**Arabidopsis thaliana At2g21260, NAD(P)-linked oxidoreductase superfamily protein**

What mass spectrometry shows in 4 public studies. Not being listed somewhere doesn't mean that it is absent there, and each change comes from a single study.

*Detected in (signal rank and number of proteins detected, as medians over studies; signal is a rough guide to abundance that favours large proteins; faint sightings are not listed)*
seed [rank 3200 of 7800 (1 study)]
seedling [rank 2900 of 6200 (2 studies, 1800 to 4100)]

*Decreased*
whole seedlings of Arabidopsis thaliana Col-0 grown 3 days in the dark; 24 h white light vs 0 h (etiolated): 1.5-fold (n=3)
whole seedlings of Arabidopsis thaliana Col-0 grown 3 days in the dark; 72 h white light vs 0 h (etiolated): 1.8-fold (n=3)
whole seedlings of Arabidopsis thaliana Col-0 grown 3 days in the dark; 96 h white light vs 0 h (etiolated): 1.9-fold (n=3)